LOC100777522 (Beta-adaptin-like protein) in Glycine max

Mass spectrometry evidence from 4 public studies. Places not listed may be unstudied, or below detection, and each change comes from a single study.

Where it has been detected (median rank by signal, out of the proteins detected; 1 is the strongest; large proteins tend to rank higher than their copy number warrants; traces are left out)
• leaf — no. 1400 of 7200 (1 study)
• root — no. 2300 of 5500 (1 study)
• alternative protein food — no. 2100 of 4300 (1 study)
• seed — no. 2000 of 3500 (1 study)